# FMR1 – FMRP translational regulator 1, Gallus gallus

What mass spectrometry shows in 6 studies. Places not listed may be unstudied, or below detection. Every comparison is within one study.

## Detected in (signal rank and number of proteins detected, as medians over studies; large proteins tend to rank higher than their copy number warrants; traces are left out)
- bursa of Fabricius (Gallus gallus with Reticuloendotheliosis virus) | no. 1000 of 5600 (1 study)
- midbrain | no. 1400 of 5800 (1 study)
- chondrogenic micromass culture | no. 1500 of 5900 (1 study)
- brain | no. 1700 of 6300 (1 study)
- liver | no. 1600 of 5300 (1 study)
- DT40 cells | no. 3200 of 6100 (1 study)